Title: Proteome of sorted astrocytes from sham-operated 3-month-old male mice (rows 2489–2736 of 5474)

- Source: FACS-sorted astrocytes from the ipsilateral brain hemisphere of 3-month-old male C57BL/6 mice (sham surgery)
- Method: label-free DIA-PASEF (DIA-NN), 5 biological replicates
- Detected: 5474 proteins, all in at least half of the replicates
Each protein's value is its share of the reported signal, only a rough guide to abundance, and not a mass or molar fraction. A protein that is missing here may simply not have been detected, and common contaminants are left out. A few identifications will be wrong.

- Rftn2 – Raftlin-2 | 48 ppm
- Emc4 – ER membrane protein complex subunit 4 | 48 ppm
- Otud6b – Deubiquitinase OTUD6B | 48 ppm
- Zcchc24 – Zinc finger CCHC domain-containing protein 24 | 48 ppm
- Sorbs3 – Vinexin | 48 ppm
- Grcc10 – Protein C10 | 48 ppm
- Txnrd2 – Thioredoxin reductase 2, mitochondrial | 48 ppm
- Safb – Scaffold attachment factor B1 | 48 ppm
- Nudt2 – Bis(5'-nucleosyl)-tetraphosphatase [asymmetrical] | 48 ppm
- Gng10 – Guanine nucleotide-binding protein G(I)/G(S)/G(O) subunit gamma-10 | 48 ppm
- Vps4a – Vacuolar protein sorting-associated protein 4A | 48 ppm
- Rpa3 – Replication protein A 14 kDa subunit | 48 ppm
- Tle1 – Transducin-like enhancer protein 1 | 48 ppm
- Ppil3 – Peptidyl-prolyl cis-trans isomerase-like 3 | 48 ppm
- Nup85 – Nuclear pore complex protein Nup85 | 48 ppm
- Trappc2 – Trafficking protein particle complex subunit 2 | 48 ppm
- Iars1 – Isoleucine--tRNA ligase, cytoplasmic | 48 ppm
- Ppp4r3a – Serine/threonine-protein phosphatase 4 regulatory subunit 3A | 48 ppm
- Acox3 – Peroxisomal acyl-coenzyme A oxidase 3 | 48 ppm
- Rpl32 – Large ribosomal subunit protein eL32 | 48 ppm
- Sap30l – Histone deacetylase complex subunit SAP30L | 48 ppm, found in 4 of 5
- Rap1a – Ras-related protein Rap-1A | 48 ppm
- Cox4i2 – Cytochrome c oxidase subunit 4 isoform 2, mitochondrial | 48 ppm
- Abcf3 – ATP-binding cassette sub-family F member 3 | 48 ppm
- Mrpl14 – Large ribosomal subunit protein uL14m | 48 ppm
- Zbtb8os – Protein archease | 48 ppm
- Scamp5 – Secretory carrier-associated membrane protein 5 | 48 ppm, found in 4 of 5
- Dnajc17 – DnaJ homolog subfamily C member 17 | 47 ppm
- Cluh – Clustered mitochondria protein homolog | 47 ppm
- Syt1 – Synaptotagmin-1 | 47 ppm
- Xpnpep1 – Xaa-Pro aminopeptidase 1 | 47 ppm
- Ctss – Cathepsin S | 47 ppm
- Sun1 – SUN domain-containing protein 1 | 47 ppm
- Arfgap2 – ADP-ribosylation factor GTPase-activating protein 2 | 47 ppm
- Ttll12 – Tubulin--tyrosine ligase-like protein 12 | 47 ppm
- Washc2 – WASH complex subunit 2 | 47 ppm
- Slc25a13 – Electrogenic aspartate/glutamate antiporter SLC25A13, mitochondrial | 47 ppm
- Tiprl – TIP41-like protein | 47 ppm
- Ppp1r2 – Protein phosphatase inhibitor 2 | 47 ppm
- Hspa12b – Heat shock 70 kDa protein 12B | 47 ppm
- Galnt1 – Polypeptide N-acetylgalactosaminyltransferase 1 | 47 ppm
- Hip1 – Huntingtin-interacting protein 1 | 47 ppm
- Rfk – Riboflavin kinase | 47 ppm
- Mfn1 – Mitofusin-1 | 47 ppm
- Nudt9 – ADP-ribose pyrophosphatase, mitochondrial | 47 ppm
- Ctnnd1 – Catenin delta-1 | 47 ppm
- Stk3 – Serine/threonine-protein kinase 3 | 47 ppm
- Ubl5 – Ubiquitin-like protein 5 | 47 ppm
- Atxn2 – Ataxin-2 | 47 ppm
- Nefh – Neurofilament heavy polypeptide | 47 ppm
- Dnajc7 – DnaJ homolog subfamily C member 7 | 47 ppm
- Spata18 – Mitochondria-eating protein | 47 ppm
- Xrcc5 – X-ray repair cross-complementing protein 5 | 47 ppm
- Trir – Telomerase RNA component interacting RNase | 47 ppm
- Nt5c – 5'(3')-deoxyribonucleotidase, cytosolic type | 47 ppm
- Fcgrt – IgG receptor FcRn large subunit p51 | 47 ppm
- Sel1l – Protein sel-1 homolog 1 | 47 ppm
- Cdc42bpa – Serine/threonine-protein kinase MRCK alpha | 47 ppm
- Apeh – Acylamino-acid-releasing enzyme | 47 ppm
- Skic8 – Superkiller complex protein 8 | 47 ppm
- Eps8 – Epidermal growth factor receptor kinase substrate 8 | 47 ppm
- Nedd4l – E3 ubiquitin-protein ligase NEDD4-like | 47 ppm, found in 4 of 5
- Scpep1 – Retinoid-inducible serine carboxypeptidase | 47 ppm
- Slc35b2 – Adenosine 3'-phospho 5'-phosphosulfate transporter 1 | 46 ppm
- Lemd2 – LEM domain-containing protein 2 | 46 ppm
- Mob1b/Mob1a – MOB kinase activator 1B | 46 ppm
- Nagk – N-acetyl-D-glucosamine kinase | 46 ppm
- Grsf1 – G-rich sequence factor 1 | 46 ppm
- Emc3 – ER membrane protein complex subunit 3 | 46 ppm
- Ehd3 – EH domain-containing protein 3 | 46 ppm
- Mcu – Calcium uniporter protein, mitochondrial | 46 ppm
- Cdc73 – Parafibromin | 46 ppm
- Septin10 – Septin-10 | 46 ppm
- Lamb1 – Laminin subunit beta-1 | 46 ppm
- Cmas – N-acylneuraminate cytidylyltransferase | 46 ppm
- Mrpl43 – Large ribosomal subunit protein mL43 | 46 ppm
- Calml4 – Calmodulin-like protein 4 | 46 ppm, found in 4 of 5
- Tmem201 – Transmembrane protein 201 | 46 ppm
- Mrpl41 – Large ribosomal subunit protein mL41 | 46 ppm
- Tuft1 – Tuftelin | 46 ppm
- Lbr – Delta(14)-sterol reductase LBR | 46 ppm
- Snx15 – Sorting nexin-15 | 46 ppm
- Cdv3 – Protein CDV3 | 46 ppm
- Nhlrc2 – NHL repeat-containing protein 2 | 46 ppm
- Coasy – Bifunctional coenzyme A synthase | 46 ppm
- Pdp2 – [Pyruvate dehydrogenase [acetyl-transferring]]-phosphatase 2, mitochondrial | 46 ppm
- Ghitm – Growth hormone-inducible transmembrane protein | 46 ppm, found in 4 of 5
- Aak1 – AP2-associated protein kinase 1 | 46 ppm
- Clic6 – Chloride intracellular channel protein 6 | 46 ppm
- Lsamp – Limbic system-associated membrane protein | 46 ppm
- Pck2 – Phosphoenolpyruvate carboxykinase [GTP], mitochondrial | 46 ppm
- Uprt – Uracil phosphoribosyltransferase homolog | 46 ppm
- Rab8b – Ras-related protein Rab-8B | 46 ppm
- Pip4k2b – Phosphatidylinositol 5-phosphate 4-kinase type-2 beta | 46 ppm
- Ostc – Oligosaccharyltransferase complex subunit OSTC | 46 ppm, found in 4 of 5
- Slc39a12 – Zinc transporter ZIP12 | 46 ppm
- Prpf31 – U4/U6 small nuclear ribonucleoprotein Prp31 | 46 ppm
- Abcb8 – Mitochondrial potassium channel ATP-binding subunit | 46 ppm
- Snrpa – U1 small nuclear ribonucleoprotein A | 46 ppm
- Swap70 – Switch-associated protein 70 | 46 ppm
- Gde1 – Glycerophosphodiester phosphodiesterase 1 | 46 ppm
- Ppme1 – Protein phosphatase methylesterase 1 | 46 ppm
- Rgs10 – Regulator of G-protein signaling 10 | 46 ppm
- Nfix – Nuclear factor 1 X-type | 45 ppm
- Inip – SOSS complex subunit C | 45 ppm
- Rbbp7 – Histone-binding protein RBBP7 | 45 ppm
- Sart1 – U4/U6.U5 tri-snRNP-associated protein 1 | 45 ppm
- Map3k3 – Mitogen-activated protein kinase kinase kinase 3 | 45 ppm, found in 4 of 5
- Zc3h4 – Zinc finger CCCH domain-containing protein 4 | 45 ppm
- Naa50 – N-alpha-acetyltransferase 50 | 45 ppm
- Mapk8ip3 – C-Jun-amino-terminal kinase-interacting protein 3 | 45 ppm
- Aldh1l2 – Mitochondrial 10-formyltetrahydrofolate dehydrogenase | 45 ppm
- Irf3 – Interferon regulatory factor 3 | 45 ppm
- Med30 – Mediator of RNA polymerase II transcription subunit 30 | 45 ppm
- Marcksl1 – MARCKS-related protein | 45 ppm
- Exosc4 – Exosome complex component RRP41 | 45 ppm
- Napb – Beta-soluble NSF attachment protein | 45 ppm
- Mpp2 – MAGUK p55 subfamily member 2 | 45 ppm
- Cstf1 – Cleavage stimulation factor subunit 1 | 45 ppm
- Clpx – ATP-dependent clpX-like chaperone, mitochondrial | 45 ppm
- Nacc2 – Nucleus accumbens-associated protein 2 | 45 ppm
- Csad – Cysteine sulfinic acid decarboxylase | 45 ppm
- Slc7a11 – Cystine/glutamate transporter | 45 ppm
- Fgf2 – Fibroblast growth factor 2 | 45 ppm
- Nlrx1 – NLR family member X1 | 45 ppm
- Dgke – Diacylglycerol kinase epsilon | 45 ppm, found in 4 of 5
- Csl – Citrate synthase | 45 ppm
- Gtf2b – Transcription initiation factor IIB | 45 ppm
- Nqo1 – NAD(P)H dehydrogenase [quinone] 1 | 45 ppm
- Irf2bpl – Probable E3 ubiquitin-protein ligase IRF2BPL | 45 ppm
- Man2a2 – Alpha-mannosidase 2x | 45 ppm
- Gprc5b – G-protein coupled receptor family C group 5 member B | 45 ppm
- Rpl24 – Large ribosomal subunit protein eL24 | 45 ppm
- Ncstn – Nicastrin | 45 ppm
- Atp6v1d – V-type proton ATPase subunit D | 45 ppm
- Prkra – Interferon-inducible double-stranded RNA-dependent protein kinase activator A | 45 ppm
- Copg2 – Coatomer subunit gamma-2 | 45 ppm
- Trappc6b – Trafficking protein particle complex subunit 6B | 45 ppm
- Esam – Endothelial cell-selective adhesion molecule | 45 ppm
- Rbm4b – RNA-binding protein 4B | 45 ppm
- Ckap5 – Cytoskeleton-associated protein 5 | 45 ppm
- Atp2b2 – Plasma membrane calcium-transporting ATPase 2 | 45 ppm
- Spcs3 – Signal peptidase complex subunit 3 | 45 ppm
- Nes – Nestin | 45 ppm
- Flot2 – Flotillin-2 | 45 ppm
- Ptpmt1 – Phosphatidylglycerophosphatase and protein-tyrosine phosphatase 1 | 45 ppm
- Ap1m1 – AP-1 complex subunit mu-1 | 44 ppm
- Ppp1r12a – Protein phosphatase 1 regulatory subunit 12A | 44 ppm
- Scaf4 – SR-related and CTD-associated factor 4 | 44 ppm
- Itpr2 – Inositol 1,4,5-trisphosphate-gated calcium channel ITPR2 | 44 ppm
- Actr10 – Actin-related protein 10 | 44 ppm
- Phyh – Phytanoyl-CoA dioxygenase, peroxisomal | 44 ppm
- Selenoo – Protein adenylyltransferase SelO, mitochondrial | 44 ppm
- Copg1 – Coatomer subunit gamma-1 | 44 ppm
- Chmp1a – Charged multivesicular body protein 1a | 44 ppm
- Pam16 – Mitochondrial import inner membrane translocase subunit TIM16 | 44 ppm
- Znf638 – Zinc finger protein 638 | 44 ppm
- Scfd1 – Sec1 family domain-containing protein 1 | 44 ppm
- Ppp1r3g – Protein phosphatase 1 regulatory subunit 3G | 44 ppm
- Rab8a – Ras-related protein Rab-8A | 44 ppm
- Nck1 – SH2/SH3 adapter protein Nck1 | 44 ppm
- Pcna – Proliferating cell nuclear antigen | 44 ppm
- Gls – Glutaminase kidney isoform, mitochondrial | 44 ppm
- Czib – CXXC motif containing zinc binding protein | 44 ppm
- Terf2ip – Telomeric repeat-binding factor 2-interacting protein 1 | 44 ppm
- Efhd1 – EF-hand domain-containing protein D1 | 44 ppm
- Abcd2 – ATP-binding cassette sub-family D member 2 | 44 ppm
- Echdc3 – Enoyl-CoA hydratase domain-containing protein 3, mitochondrial | 44 ppm
- Ddhd1 – Phospholipase DDHD1 | 44 ppm
- Lnpk – Endoplasmic reticulum junction formation protein lunapark | 44 ppm
- Acsf3 – Malonate--CoA ligase ACSF3, mitochondrial | 44 ppm
- Znf512 – Zinc finger protein 512 | 44 ppm
- Gtf2f2 – General transcription factor IIF subunit 2 | 44 ppm
- Ldah – Lipid droplet-associated hydrolase | 44 ppm
- Src – Proto-oncogene tyrosine-protein kinase Src | 44 ppm
- Nop58 – Nucleolar protein 58 | 44 ppm
- Cfap20 – Cilia- and flagella-associated protein 20 | 44 ppm
- Spag9 – C-Jun-amino-terminal kinase-interacting protein 4 | 44 ppm
- Sars2 – Serine--tRNA ligase, mitochondrial | 44 ppm
- Tnks1bp1 – 182 kDa tankyrase-1-binding protein | 44 ppm
- Sfr1 – Swi5-dependent recombination DNA repair protein 1 homolog | 44 ppm
- Nt5c2 – Cytosolic purine 5'-nucleotidase | 44 ppm
- Pex5 – Peroxisomal targeting signal 1 receptor | 44 ppm
- Sqstm1 – Sequestosome-1 | 44 ppm
- Sorbs2 – Sorbin and SH3 domain-containing protein 2 | 44 ppm
- Ubtf – Nucleolar transcription factor 1 | 44 ppm
- Eif4e2 – Eukaryotic translation initiation factor 4E type 2 | 43 ppm, found in 4 of 5
- Dnaja4 – DnaJ homolog subfamily A member 4 | 43 ppm
- Timm29 – Mitochondrial import inner membrane translocase subunit Tim29 | 43 ppm
- Mtss2 – Protein MTSS 2 | 43 ppm
- Nudt12 – NAD-capped RNA hydrolase NUDT12 | 43 ppm
- Fuca1 – Tissue alpha-L-fucosidase | 43 ppm
- Plxnb2 – Plexin-B2 | 43 ppm
- Gabpa – GA-binding protein alpha chain | 43 ppm
- Trim3 – Tripartite motif-containing protein 3 | 43 ppm
- Rabggta – Geranylgeranyl transferase type-2 subunit alpha | 43 ppm
- Bcas3 – BCAS3 microtubule associated cell migration factor | 43 ppm
- Ubxn7 – UBX domain-containing protein 7 | 43 ppm
- Sumf2 – Inactive C-alpha-formylglycine-generating enzyme 2 | 43 ppm
- Med10 – Mediator of RNA polymerase II transcription subunit 10 | 43 ppm
- Acad11 – Acyl-CoA dehydrogenase family member 11 | 43 ppm
- Tbc1d15 – TBC1 domain family member 15 | 43 ppm
- Cdipt – CDP-diacylglycerol--inositol 3-phosphatidyltransferase | 43 ppm
- Ctbp2 – C-terminal-binding protein 2 | 43 ppm
- Cbx5 – Chromobox protein homolog 5 | 43 ppm
- Drap1 – Dr1-associated corepressor | 43 ppm
- Myo1b – Unconventional myosin-Ib | 43 ppm
- Crebbp – Histone lysine acetyltransferase CREBBP | 43 ppm
- Araf – Serine/threonine-protein kinase A-Raf | 43 ppm
- Sart3 – Spliceosome associated factor 3, U4/U6 recycling protein | 43 ppm
- Sez6l2 – Seizure 6-like protein 2 | 43 ppm
- Pbdc1 – Protein PBDC1 | 43 ppm
- Echdc2 – Enoyl-CoA hydratase domain-containing protein 2, mitochondrial | 43 ppm
- Arhgef7 – Rho guanine nucleotide exchange factor 7 | 43 ppm
- Med21 – Mediator of RNA polymerase II transcription subunit 21 | 43 ppm
- Vmp1 – Vacuole membrane protein 1 | 43 ppm
- Hddc2 – 5'-deoxynucleotidase HDDC2 | 43 ppm
- Prorsd1 – Prolyl-tRNA synthetase associated domain-containing protein 1 | 43 ppm
- Abce1 – ATP-binding cassette sub-family E member 1 | 43 ppm
- Rhot2 – Mitochondrial Rho GTPase 2 | 43 ppm
- Rufy2 – RUN and FYVE domain-containing protein 2 | 43 ppm
- Smpd2 – Sphingomyelin phosphodiesterase 2 | 43 ppm
- Igsf1 – Immunoglobulin superfamily member 1 | 43 ppm
- Dock1 – Dedicator of cytokinesis protein 1 | 43 ppm
- Phc3 – Polyhomeotic-like protein 3 | 43 ppm
- Necap1 – Adaptin ear-binding coat-associated protein 1 | 43 ppm
- Zmynd8 – Zinc finger, MYND-type containing 8 | 43 ppm
- Hypk – Huntingtin-interacting protein K | 42 ppm
- Brox – BRO1 domain-containing protein BROX | 42 ppm
- Vps11 – Vacuolar protein sorting-associated protein 11 homolog | 42 ppm
- Sec23ip – SEC23-interacting protein | 42 ppm
- Pofut2 – GDP-fucose protein O-fucosyltransferase 2 | 42 ppm
- Mrps9 – Small ribosomal subunit protein uS9m | 42 ppm
- Nelfa – Negative elongation factor A | 42 ppm
- Sdsl – Serine dehydratase-like | 42 ppm
- Negr1 – Neuronal growth regulator 1 | 42 ppm
- Fnta – Protein farnesyltransferase/geranylgeranyltransferase type-1 subunit alpha | 42 ppm
- Stx8 – Syntaxin-8 | 42 ppm
- Dnajc5 – DnaJ homolog subfamily C member 5 | 42 ppm
- Pde4dip – Myomegalin | 42 ppm
- Mrpl28 – Large ribosomal subunit protein bL28m | 42 ppm
- Dkc1 – H/ACA ribonucleoprotein complex subunit DKC1 | 42 ppm
- Scamp3 – Secretory carrier-associated membrane protein 3 | 42 ppm
- Ppm1h – Protein phosphatase 1H | 42 ppm
- Gtf3c3 – General transcription factor IIIC, polypeptide 3 | 42 ppm
- Mrps7 – Small ribosomal subunit protein uS7m | 42 ppm
- Gla – Alpha-galactosidase A | 42 ppm
- Nceh1 – Neutral cholesterol ester hydrolase 1 | 42 ppm